**NCU03155, Mitochondrial pyruvate carrier, Neurospora crassa**

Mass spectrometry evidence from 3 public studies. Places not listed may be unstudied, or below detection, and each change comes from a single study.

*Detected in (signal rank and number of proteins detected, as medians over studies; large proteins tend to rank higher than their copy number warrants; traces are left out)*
  cultured cells	#1100 of 3200 (2 studies, 710 to 1500)
  mycelium	#1200 of 3600 (1 study)
  conidia	#2100 of 3600 (1 study)